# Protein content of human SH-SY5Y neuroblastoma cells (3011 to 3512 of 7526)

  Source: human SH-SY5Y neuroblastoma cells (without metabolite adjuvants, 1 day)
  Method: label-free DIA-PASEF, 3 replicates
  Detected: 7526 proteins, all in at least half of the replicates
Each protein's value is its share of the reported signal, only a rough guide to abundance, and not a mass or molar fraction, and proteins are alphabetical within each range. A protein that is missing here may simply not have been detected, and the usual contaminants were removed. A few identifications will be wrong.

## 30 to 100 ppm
  AAMP, Angio-associated migratory cell protein
  ABCB10, ATP-binding cassette sub-family B member 10, mitochondrial
  ABI2, Abl interactor 2
  ABLIM1, Actin-binding LIM protein 1
  ABRAXAS2, BRISC complex subunit Abraxas 2
  ACACA, Acetyl-CoA carboxylase 1
  ACAD8, Isobutyryl-CoA dehydrogenase, mitochondrial
  ACTL6B, Actin-like protein 6B
  ADAM10, Disintegrin and metalloproteinase domain-containing protein 10
  ADD3, Gamma-adducin
  ADI1, Acireductone dioxygenase
  ADISSP, Adipose-secreted signaling protein
  ADPGK, ADP-dependent glucokinase
  AGAP3, Arf-GAP with GTPase, ANK repeat and PH domain-containing protein 3
  AGO4, Protein argonaute-4
  AK5, Adenylate kinase isoenzyme 5
  AKAP1, A-kinase anchor protein 1, mitochondrial
  AKAP17A, A-kinase anchor protein 17A
  AKAP8, A-kinase anchor protein 8
  AKAP9, A-kinase anchor protein 9
  AKT3, RAC-gamma serine/threonine-protein kinase
  ALG5, Dolichyl-phosphate beta-glucosyltransferase
  ALKBH5, RNA demethylase ALKBH5
  ANAPC7, Anaphase-promoting complex subunit 7
  ANK3, Ankyrin-3
  AP3S1, AP-3 complex subunit sigma-1
  APOOL, MICOS complex subunit MIC27
  ARAP1, Arf-GAP with Rho-GAP domain, ANK repeat and PH domain-containing protein 1
  ARFGAP2, ADP-ribosylation factor GTPase-activating protein 2
  ARFIP1, Arfaptin-1
  ARFIP2, Arfaptin-2
  ARID2, AT-rich interactive domain-containing protein 2
  ARIH1, E3 ubiquitin-protein ligase ARIH1
  ARL10, ADP-ribosylation factor-like protein 10
  ARMCX3, Armadillo repeat-containing X-linked protein 3
  ARMT1, Damage-control phosphatase ARMT1
  ARVCF, Splicing regulator ARVCF
  ASL, Argininosuccinate lyase
  ASPH, Aspartyl/asparaginyl beta-hydroxylase
  ASPSCR1, Tether containing UBX domain for GLUT4
  ATAD2, ATPase family AAA domain-containing protein 2
  ATG3, Ubiquitin-like-conjugating enzyme ATG3
  ATG4B, Cysteine protease ATG4B
  ATXN2, Ataxin-2
  BABAM1, BRISC and BRCA1-A complex member 1
  BAG2, BAG family molecular chaperone regulator 2
  BAZ2A, Bromodomain adjacent to zinc finger domain protein 2A
  BCKDK, Branched-chain alpha-ketoacid dehydrogenase kinase
  BMI1, Polycomb complex protein BMI-1
  BNIP1, Vesicle transport protein SEC20
  BOLA1, BolA-like protein 1
  BORCS5, BLOC-1-related complex subunit 5
  BPNT2, Golgi-resident adenosine 3',5'-bisphosphate 3'-phosphatase
  BRAF, Serine/threonine-protein kinase B-raf
  BRCC3, Lys-63-specific deubiquitinase BRCC36
  BRD2, Bromodomain-containing protein 2
  BSCL2, Seipin
  BUD13, BUD13 homolog
  BUD23, 18S rRNA (guanine-N(7))-methyltransferase
  C19orf53, Leydig cell tumor 10 kDa protein homolog
  C9orf78, Splicing factor C9orf78
  CAB39, Calcium-binding protein 39
  CARS2, Probable cysteine--tRNA ligase, mitochondrial
  CBFB, Core-binding factor subunit beta
  CBL, E3 ubiquitin-protein ligase CBL
  CCDC71L, Coiled-coil domain-containing protein 71L
  CCNK, Cyclin-K
  CD44, CD44 antigen
  CD81, CD81 antigen
  CDC16, Cell division cycle protein 16 homolog
  CDC27, Cell division cycle protein 27 homolog
  CDKN2AIP, CDKN2A-interacting protein
  CELF2, CUGBP Elav-like family member 2
  CELF3, CUGBP Elav-like family member 3
  CENPB, Major centromere autoantigen B
  CENPF, Centromere protein F
  CEP41, Centrosomal protein of 41 kDa
  CFAP298, Cilia- and flagella-associated protein 298
  CHAF1B, Chromatin assembly factor 1 subunit B
  CHCHD1, Small ribosomal subunit protein mS37
  CHD1L, Chromodomain-helicase-DNA-binding protein 1-like
  CHD2, Chromodomain-helicase-DNA-binding protein 2
  CHMP3, Charged multivesicular body protein 3
  CHMP6, Charged multivesicular body protein 6
  CHMP7, Charged multivesicular body protein 7
  CHP1, Calcineurin B homologous protein 1
  CHRAC1, Chromatin accessibility complex protein 1
  CLASP2, CLIP-associating protein 2
  CLCN7, H(+)/Cl(-) exchange transporter 7
  CLGN, Calmegin
  CLP1, Polyribonucleotide 5'-hydroxyl-kinase Clp1
  CLUH, Clustered mitochondria protein homolog
  CMC2, COX assembly mitochondrial protein 2 homolog
  CMSS1, Protein CMSS1
  CNOT9, CCR4-NOT transcription complex subunit 9
  COA1, Cytochrome c oxidase assembly factor 1 homolog
  COA6, Cytochrome c oxidase assembly factor 6 homolog
  COASY, Bifunctional coenzyme A synthase
  COMMD2, COMM domain-containing protein 2
  COQ5, 2-methoxy-6-polyprenyl-1,4-benzoquinol methylase, mitochondrial
  COQ8A, Atypical kinase COQ8A, mitochondrial
  COX15, Heme A synthase COX15
  CPNE2, Copine-2
  CRACD, Capping protein-inhibiting regulator of actin dynamics
  CRAT, Carnitine O-acetyltransferase
  CSNK1D, Casein kinase I isoform delta
  CSNK1E, Casein kinase I isoform epsilon
  CUL4A, Cullin-4A
  CUTA, Protein CutA
  CUX1, Homeobox protein cut-like 1
  CWC22, Pre-mRNA-splicing factor CWC22 homolog
  CWF19L1, CWF19-like protein 1
  DCTD, Deoxycytidylate deaminase
  DCTN5, Dynactin subunit 5
  DDRGK1, DDRGK domain-containing protein 1
  DDX20, Probable ATP-dependent RNA helicase DDX20
  DDX41, Probable ATP-dependent RNA helicase DDX41
  DHRS4, Dehydrogenase/reductase SDR family member 4
  DHX57, Putative ATP-dependent RNA helicase DHX57
  DHX8, ATP-dependent RNA helicase DHX8
  DIP2B, Disco-interacting protein 2 homolog B
  DLG1, Disks large homolog 1
  DLGAP5, Disks large-associated protein 5
  DNAJC13, DnaJ homolog subfamily C member 13
  DOCK10, Dedicator of cytokinesis protein 10
  DOLPP1, Dolichyldiphosphatase 1
  DPAGT1, UDP-N-acetylglucosamine--dolichyl-phosphate N-acetylglucosaminephosphotransferase
  DPCD, Protein DPCD
  DPY19L1, Protein C-mannosyl-transferase DPY19L1
  DRG2, Developmentally-regulated GTP-binding protein 2
  DUSP12, Dual specificity protein phosphatase 12
  DUSP23, Dual specificity protein phosphatase 23
  EARS2, Nondiscriminating glutamyl-tRNA synthetase EARS2, mitochondrial
  ECHDC1, Ethylmalonyl-CoA decarboxylase
  EFL1, Elongation factor-like GTPase 1
  EHD4, EH domain-containing protein 4
  EHMT1, Histone-lysine N-methyltransferase EHMT1
  EHMT2, Histone-lysine N-methyltransferase EHMT2
  EIF1B, Eukaryotic translation initiation factor 1b
  EIF4EBP1, Eukaryotic translation initiation factor 4E-binding protein 1
  ELAC2, Zinc phosphodiesterase ELAC protein 2
  ELP2, Elongator complex protein 2
  EML2, Echinoderm microtubule-associated protein-like 2
  ENG, Endoglin
  ENSA, Alpha-endosulfine
  ERAL1, GTPase Era, mitochondrial
  ERG28, Ergosterol biosynthetic protein 28 homolog
  ERGIC3, Endoplasmic reticulum-Golgi intermediate compartment protein 3
  ERLEC1, Endoplasmic reticulum lectin 1
  ERMP1, Endoplasmic reticulum metallopeptidase 1
  EXOC3, Exocyst complex component 3
  EXOC5, Exocyst complex component 5
  EXOC7, Exocyst complex component 7
  EXOSC8, Exosome complex component RRP43
  FAM107B, Protein FAM107B
  FAM114A2, Protein FAM114A2
  FAM20B, Glycosaminoglycan xylosylkinase
  FAM3C, Protein FAM3C
  FARP1, FERM, ARHGEF and pleckstrin domain-containing protein 1
  FASTKD2, FAST kinase domain-containing protein 2, mitochondrial
  FBXO22, F-box only protein 22
  FKBP5, Peptidyl-prolyl cis-trans isomerase FKBP5
  FMNL3, Formin-like protein 3
  FMR1, Fragile X messenger ribonucleoprotein 1
  FN3K, Fructosamine-3-kinase
  FNBP1, Formin-binding protein 1
  FNBP1L, Formin-binding protein 1-like
  FNBP4, Formin-binding protein 4
  FOXK2, Forkhead box protein K2
  GABPA, GA-binding protein alpha chain
  GAK, Cyclin-G-associated kinase
  GATA2, Endothelial transcription factor GATA-2
  GATAD2A, Transcriptional repressor p66-alpha
  GATB, Glutamyl-tRNA(Gln) amidotransferase subunit B, mitochondrial
  GBE1, 1,4-alpha-glucan-branching enzyme
  GDPD1, Lysophospholipase D GDPD1
  GEMIN4, Gem-associated protein 4
  GGPS1, Geranylgeranyl pyrophosphate synthase
  GK, Glycerol kinase
  GLDC, Glycine dehydrogenase (decarboxylating), mitochondrial
  GLRX5, Glutaredoxin-related protein 5, mitochondrial
  GMDS, GDP-mannose 4,6 dehydratase
  GMPPA, Mannose-1-phosphate guanylyltransferase regulatory subunit alpha
  GNE, Bifunctional UDP-N-acetylglucosamine 2-epimerase/N-acetylmannosamine kinase
  GNL3L, Guanine nucleotide-binding protein-like 3-like protein
  GOLGA2, Golgin subfamily A member 2
  GOLIM4, Golgi integral membrane protein 4
  GOLPH3, Golgi phosphoprotein 3
  GOSR1, Golgi SNAP receptor complex member 1
  GPATCH4, G patch domain-containing protein 4
  GPHN, Gephyrin
  GPSM1, G-protein-signaling modulator 1
  GPX7, Glutathione peroxidase 7
  GRK2, Beta-adrenergic receptor kinase 1
  GTF2A1, Transcription initiation factor IIA subunit 1
  GTF2B, Transcription initiation factor IIB
  GTF2E1, General transcription factor IIE subunit 1
  GTF2E2, Transcription initiation factor IIE subunit beta
  GTPBP10, GTP-binding protein 10
  GUSB, Beta-glucuronidase
  H2AC25, Histone H2A type 3
  HAND1, Heart- and neural crest derivatives-expressed protein 1
  HEATR5B, HEAT repeat-containing protein 5B
  HEBP1, Heme-binding protein 1
  HELLS, Lymphoid-specific helicase
  HIP1, Huntingtin-interacting protein 1
  HMG20B, SWI/SNF-related matrix-associated actin-dependent regulator of chromatin subfamily E member 1-related
  HS1BP3, HCLS1-binding protein 3
  HSD17B7, 3-keto-steroid reductase/17-beta-hydroxysteroid dehydrogenase 7
  HSD17B8, (3R)-3-hydroxyacyl-CoA dehydrogenase
  HSPA13, Heat shock 70 kDa protein 13
  HSPA14, Heat shock 70 kDa protein 14
  HTT, Huntingtin
  ICMT, Protein-S-isoprenylcysteine O-methyltransferase
  IDI1, Isopentenyl-diphosphate Delta-isomerase 1
  IFIT5, Interferon-induced protein with tetratricopeptide repeats 5
  INTS10, Integrator complex subunit 10
  INTS6, Integrator complex subunit 6
  ITPR3, Inositol 1,4,5-trisphosphate-gated calcium channel ITPR3
  ITSN1, Intersectin-1
  KAT7, Histone acetyltransferase KAT7
  KDM3B, Lysine-specific demethylase 3B
  KIF11, Kinesin-like protein KIF11
  KIF1A, Kinesin-like protein KIF1A
  KIF22, Kinesin-like protein KIF22
  KIF4A, Chromosome-associated kinesin KIF4A
  KLC2, Kinesin light chain 2
  KNOP1, Lysine-rich nucleolar protein 1
  KPNA1, Importin subunit alpha-5
  KPNA5, Importin subunit alpha-6
  L2HGDH, L-2-hydroxyglutarate dehydrogenase, mitochondrial
  L3MBTL2, Lethal(3)malignant brain tumor-like protein 2
  LACTB, Serine beta-lactamase-like protein LACTB, mitochondrial
  LACTB2, Endoribonuclease LACTB2
  LAMC1, Laminin subunit gamma-1
  LANCL2, LanC-like protein 2
  LARP4B, La-related protein 4B
  LIG1, DNA ligase 1
  LRRC4B, Leucine-rich repeat-containing protein 4B
  LRRC57, Leucine-rich repeat-containing protein 57
  LSM14B, Protein LSM14 homolog B
  LYPLAL1, Lysophospholipase-like protein 1
  LYRM7, Complex III assembly factor LYRM7
  MAGED1, Melanoma-associated antigen D1
  MAN1A1, Mannosyl-oligosaccharide 1,2-alpha-mannosidase IA
  MANBA, Beta-mannosidase
  MAP1S, Microtubule-associated protein 1S
  MAP2K4, Dual specificity mitogen-activated protein kinase kinase 4
  MAP4K4, Mitogen-activated protein kinase kinase kinase kinase 4
  MAP7D1, MAP7 domain-containing protein 1
  MAPT, Microtubule-associated protein tau
  MARCHF5, E3 ubiquitin-protein ligase MARCHF5
  MBLAC2, Acyl-coenzyme A thioesterase MBLAC2
  MCMBP, Mini-chromosome maintenance complex-binding protein
  MCU, Calcium uniporter protein, mitochondrial
  MED18, Mediator of RNA polymerase II transcription subunit 18
  MEIS2, Homeobox protein Meis2
  MEMO1, Protein MEMO1
  MEPCE, 7SK snRNA methylphosphate capping enzyme
  METTL1, tRNA (guanine-N(7)-)-methyltransferase
  METTL3, N(6)-adenosine-methyltransferase catalytic subunit METTL3
  MFN2, Mitofusin-2
  MFSD10, Major facilitator superfamily domain-containing protein 10
  MGME1, Mitochondrial genome maintenance exonuclease 1
  MICOS13, MICOS complex subunit MIC13
  MMTAG2, Multiple myeloma tumor-associated protein 2
  MMUT, Methylmalonyl-CoA mutase, mitochondrial
  MRGBP, MRG/MORF4L-binding protein
  MRM3, rRNA methyltransferase 3, mitochondrial
  MRPL20, Large ribosomal subunit protein bL20m
  MRPL57, Large ribosomal subunit protein mL63
  MRPS35, Small ribosomal subunit protein mS35
  MTMR6, Phosphatidylinositol-3,5-bisphosphate 3-phosphatase MTMR6
  MTOR, Serine/threonine-protein kinase mTOR
  NAA25, N-alpha-acetyltransferase 25, NatB auxiliary subunit
  NACAD, NAC-alpha domain-containing protein 1
  NACC1, Nucleus accumbens-associated protein 1
  NAGA, Alpha-N-acetylgalactosaminidase
  NAPG, Gamma-soluble NSF attachment protein
  NBEA, Neurobeachin
  NCALD, Neurocalcin-delta
  NCAPH, Condensin complex subunit 2
  NCK2, Cytoplasmic protein NCK2
  NDC1, Nucleoporin NDC1
  NDUFAF7, Protein arginine methyltransferase NDUFAF7, mitochondrial
  NECAP1, Adaptin ear-binding coat-associated protein 1
  NECAP2, Adaptin ear-binding coat-associated protein 2
  NEMP1, Nuclear envelope integral membrane protein 1
  NFKB1, Nuclear factor NF-kappa-B p105 subunit
  NFS1, Cysteine desulfurase
  NKRF, NF-kappa-B-repressing factor
  NLE1, Notchless protein homolog 1
  NME7, Nucleoside diphosphate kinase homolog 7
  NOB1, RNA-binding protein NOB1
  NOVA1, RNA-binding protein Nova-1
  NRDC, Nardilysin
  NRF1, Nuclear respiratory factor 1
  NRP1, Neuropilin-1
  NSA2, Ribosome biogenesis protein NSA2 homolog
  NSD2, Histone-lysine N-methyltransferase NSD2
  NSMCE4A, Non-structural maintenance of chromosomes element 4 homolog A
  NSUN5, 28S rRNA (cytosine-C(5))-methyltransferase
  NT5DC1, 5'-nucleotidase domain-containing protein 1
  NUBP1, Cytosolic Fe-S cluster assembly factor NUBP1
  NUCKS1, Nuclear ubiquitous casein and cyclin-dependent kinase substrate 1
  NUDT16, U8 snoRNA-decapping enzyme
  OGFOD1, Prolyl 3-hydroxylase OGFOD1
  ORC2, Origin recognition complex subunit 2
  ORC4, Origin recognition complex subunit 4
  OSGEP, tRNA N6-adenosine threonylcarbamoyltransferase
  OSGEPL1, tRNA N6-adenosine threonylcarbamoyltransferase, mitochondrial
  OSTC, Oligosaccharyltransferase complex subunit OSTC
  OVCA2, Esterase OVCA2
  PACSIN2, Protein kinase C and casein kinase substrate in neurons protein 2
  PARN, Poly(A)-specific ribonuclease PARN
  PARP2, Poly [ADP-ribose] polymerase 2
  PATL1, Protein PAT1 homolog 1
  PATZ1, POZ-, AT hook-, and zinc finger-containing protein 1
  PBX2, Pre-B-cell leukemia transcription factor 2
  PBXIP1, Pre-B-cell leukemia transcription factor-interacting protein 1
  PCBD2, Pterin-4-alpha-carbinolamine dehydratase 2
  PCM1, Pericentriolar material 1 protein
  PDK1, [Pyruvate dehydrogenase (acetyl-transferring)] kinase isozyme 1, mitochondrial
  PDP1, [Pyruvate dehydrogenase [acetyl-transferring]]-phosphatase 1, mitochondrial
  PFDN1, Prefoldin subunit 1
  PFDN5, Prefoldin subunit 5
  PGGT1B, Geranylgeranyl transferase type-1 subunit beta
  PGP, Glycerol-3-phosphate phosphatase
  PHF10, PHD finger protein 10
  PI4K2A, Phosphatidylinositol 4-kinase type 2-alpha
  PIGU, GPI-anchor transamidase component PIGU
  PIH1D1, PIH1 domain-containing protein 1
  PIP4K2B, Phosphatidylinositol 5-phosphate 4-kinase type-2 beta
  PIP4K2C, Phosphatidylinositol 5-phosphate 4-kinase type-2 gamma
  PLCB3, 1-phosphatidylinositol 4,5-bisphosphate phosphodiesterase beta-3
  PLXNB2, Plexin-B2
  PMF1, Polyamine-modulated factor 1
  PML, Protein PML
  PNKP, Bifunctional polynucleotide phosphatase/kinase
  POLB, DNA polymerase beta
  POLR1A, DNA-directed RNA polymerase I subunit RPA1
  POLR1E, DNA-directed RNA polymerase I subunit RPA49
  POLR2I, DNA-directed RNA polymerase II subunit RPB9
  POLR3C, DNA-directed RNA polymerase III subunit RPC3
  POP1, Ribonucleases P/MRP protein subunit POP1
  PPCS, Phosphopantothenate--cysteine ligase
  PPIL3, Peptidyl-prolyl cis-trans isomerase-like 3
  PPIL4, Peptidyl-prolyl cis-trans isomerase-like 4
  PPIP5K2, Inositol hexakisphosphate and diphosphoinositol-pentakisphosphate kinase 2
  PPP1R12B, Protein phosphatase 1 regulatory subunit 12B
  PPP1R2, Protein phosphatase inhibitor 2
  PPP2R2D, Serine/threonine-protein phosphatase 2A 55 kDa regulatory subunit B delta isoform
  PPP4R2, Serine/threonine-protein phosphatase 4 regulatory subunit 2
  PPP4R3A, Serine/threonine-protein phosphatase 4 regulatory subunit 3A
  PPT2, Lysosomal thioesterase PPT2
  PRC1, Protein regulator of cytokinesis 1
  PRCC, Proline-rich protein PRCC
  PRIM2, DNA primase large subunit
  PRKAR1A, cAMP-dependent protein kinase type I-alpha regulatory subunit
  PRP4K, Serine/threonine-protein kinase PRP4 homolog
  PRPF38A, Pre-mRNA-splicing factor 38A
  PRR3, Proline-rich protein 3
  PSME3IP1, PSME3-interacting protein
  PTEN, Phosphatidylinositol 3,4,5-trisphosphate 3-phosphatase and dual-specificity protein phosphatase PTEN
  PTGFRN, Prostaglandin F2 receptor negative regulator
  PTGR1, Prostaglandin reductase 1
  PTPN12, Tyrosine-protein phosphatase non-receptor type 12
  PTPN23, Tyrosine-protein phosphatase non-receptor type 23
  PUM2, Pumilio homolog 2
  PURB, Transcriptional regulator protein Pur-beta
  Q6ZSR9, Uncharacterized protein FLJ45252
  RAB24, Ras-related protein Rab-24
  RAB3GAP1, Rab3 GTPase-activating protein catalytic subunit
  RAB9A, Ras-related protein Rab-9A
  RABGAP1, Rab GTPase-activating protein 1
  RABIF, Guanine nucleotide exchange factor MSS4
  RBM27, RNA-binding protein 27
  RBM7, RNA-binding protein 7
  RBMS1, RNA-binding motif, single-stranded-interacting protein 1
  RBMS3, RNA-binding motif, single-stranded-interacting protein 3
  REXO2, Oligoribonuclease, mitochondrial
  RFC1, Replication factor C subunit 1
  RFTN1, Raftlin
  RHBDD2, Rhomboid domain-containing protein 2
  RPS19BP1, Active regulator of SIRT1
  RPS6KA3, Ribosomal protein S6 kinase alpha-3
  RPTOR, Regulatory-associated protein of mTOR
  RRAS, Ras-related protein R-Ras
  RSBN1L, Lysine-specific demethylase RSBN1L
  SAAL1, Protein SAAL1
  SAMD1, Sterile alpha motif domain-containing protein 1
  SAR1B, Small COPII coat GTPase SAR1B
  SBF2, Myotubularin-related protein 13
  SCAF1, Splicing factor, arginine/serine-rich 19
  SCG2, Secretogranin-2
  SCYL1, N-terminal kinase-like protein
  SDAD1, Protein SDA1 homolog
  SDHD, Succinate dehydrogenase [ubiquinone] cytochrome b small subunit, mitochondrial
  SENP1, Sentrin-specific protease 1
  SLC16A1, Monocarboxylate transporter 1
  SLC25A46, Mitochondrial outer membrane protein SLC25A46
  SLC27A4, Long-chain fatty acid transport protein 4
  SLC44A2, Choline transporter-like protein 2
  SLC7A5, Large neutral amino acids transporter small subunit 1
  SLK, STE20-like serine/threonine-protein kinase
  SMAD2, Mothers against decapentaplegic homolog 2
  SMARCAD1, SWI/SNF-related matrix-associated actin-dependent regulator of chromatin subfamily A containing DEAD/H box 1
  SMYD5, Protein-lysine N-trimethyltransferase SMYD5
  SNAP29, Synaptosomal-associated protein 29
  SORT1, Sortilin
  SPAST, Spastin
  SPIRE1, Protein spire homolog 1
  SQSTM1, Sequestosome-1
  SRBD1, S1 RNA-binding domain-containing protein 1
  SSU72, RNA polymerase II subunit A C-terminal domain phosphatase SSU72
  STAM, Signal transducing adapter molecule 1
  STARD3NL, STARD3 N-terminal-like protein
  STEEP1, STING ER exit protein
  STIM1, Stromal interaction molecule 1
  STK25, Serine/threonine-protein kinase 25
  STK39, STE20/SPS1-related proline-alanine-rich protein kinase
  STON2, Stonin-2
  STX18, Syntaxin-18
  STX5, Syntaxin-5
  SUGP1, SURP and G-patch domain-containing protein 1
  SURF2, Surfeit locus protein 2
  SUZ12, Polycomb protein SUZ12
  SWAP70, Switch-associated protein 70
  SYAP1, Synapse-associated protein 1
  TAF9, Transcription initiation factor TFIID subunit 9
  TAMM41, Phosphatidate cytidylyltransferase, mitochondrial
  TAOK1, Serine/threonine-protein kinase TAO1
  TATDN1, Deoxyribonuclease TATDN1
  TBC1D24, TBC1 domain family member 24
  TBC1D5, TBC1 domain family member 5
  TBP, TATA-box-binding protein
  TBPL1, TATA box-binding protein-like 1
  TBX2, T-box transcription factor TBX2
  TCEAL4, Transcription elongation factor A protein-like 4
  TCF12, Transcription factor 12
  TDRKH, Tudor and KH domain-containing protein
  TES, Testin
  TFB1M, Dimethyladenosine transferase 1, mitochondrial
  TFIP11, Tuftelin-interacting protein 11
  TIMM21, Mitochondrial import inner membrane translocase subunit Tim21
  TMEM11, Transmembrane protein 11, mitochondrial
  TMEM192, Transmembrane protein 192
  TMEM209, Transmembrane protein 209
  TMEM214, Transmembrane protein 214
  TNC, Tenascin
  TNKS1BP1, 182 kDa tankyrase-1-binding protein
  TOLLIP, Toll-interacting protein
  TPBG, Trophoblast glycoprotein
  TPD52, Tumor protein D52
  TPMT, Thiopurine S-methyltransferase
  TRABD, TraB domain-containing protein
  TRIM2, Tripartite motif-containing protein 2
  TRIO, Triple functional domain protein
  TRIP12, E3 ubiquitin-protein ligase TRIP12
  TRMT2A, tRNA (uracil-5-)-methyltransferase homolog A
  TRMT61A, tRNA (adenine(58)-N(1))-methyltransferase catalytic subunit TRMT61A
  TST, Thiosulfate sulfurtransferase
  TTC4, Tetratricopeptide repeat protein 4
  TTC9C, Tetratricopeptide repeat protein 9C
  TUSC3, Dolichyl-diphosphooligosaccharide--protein glycosyltransferase subunit TUSC3
  TXN2, Thioredoxin, mitochondrial
  UBA5, Ubiquitin-like modifier-activating enzyme 5
  UBE2L6, Ubiquitin/ISG15-conjugating enzyme E2 L6
  UBE2R2, Ubiquitin-conjugating enzyme E2 R2
  UBR5, E3 ubiquitin-protein ligase UBR5
  UBR7, Putative E3 ubiquitin-protein ligase UBR7
  UBXN4, UBX domain-containing protein 4
  UCK2, Uridine-cytidine kinase 2
  UNG, Uracil-DNA glycosylase
  URB2, Unhealthy ribosome biogenesis protein 2 homolog
  USP36, Ubiquitin carboxyl-terminal hydrolase 36
  UXT, Protein UXT
  VAMP7, Vesicle-associated membrane protein 7
  VAV2, Guanine nucleotide exchange factor VAV2
  VCPIP1, Deubiquitinating protein VCPIP1
  VIRMA, Protein virilizer homolog
  VPS18, Vacuolar protein sorting-associated protein 18 homolog
  VPS28, Vacuolar protein sorting-associated protein 28 homolog
  VPS33B, Vacuolar protein sorting-associated protein 33B
  VPS52, Vacuolar protein sorting-associated protein 52 homolog
  VTI1B, Vesicle transport through interaction with t-SNAREs homolog 1B
  WASHC4, WASH complex subunit 4
  WDHD1, WD repeat and HMG-box DNA-binding protein 1
  WDR26, WD repeat-containing protein 26
  WDR70, WD repeat-containing protein 70
  WDR74, WD repeat-containing protein 74
  YEATS4, YEATS domain-containing protein 4
  YES1, Tyrosine-protein kinase Yes
  ZC2HC1A, Zinc finger C2HC domain-containing protein 1A
  ZC3H13, Zinc finger CCCH domain-containing protein 13
  ZNF146, Zinc finger protein OZF
  ZNF148, Zinc finger protein 148
  ZNF280C, Zinc finger protein 280C
  ZNF292, Zinc finger protein 292
  ZNF598, E3 ubiquitin-protein ligase ZNF598
  ZNRD2, Protein ZNRD2
  ZW10, Centromere/kinetochore protein zw10 homolog